**G1TKE4 – Transferrin in Oryctolagus cuniculus**

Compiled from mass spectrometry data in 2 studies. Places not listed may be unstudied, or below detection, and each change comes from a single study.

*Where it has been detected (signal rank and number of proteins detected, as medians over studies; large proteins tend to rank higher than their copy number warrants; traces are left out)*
- heart left ventricle — #2300 of 4300 (1 study)

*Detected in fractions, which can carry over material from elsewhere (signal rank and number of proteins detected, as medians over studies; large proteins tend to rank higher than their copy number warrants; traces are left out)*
- blood serum, depleted of abundant proteins (Oryctolagus cuniculus with Schistosoma japonicum) — #66 of 280 (1 study)
- blood serum, depleted of abundant proteins — #77 of 310 (1 study)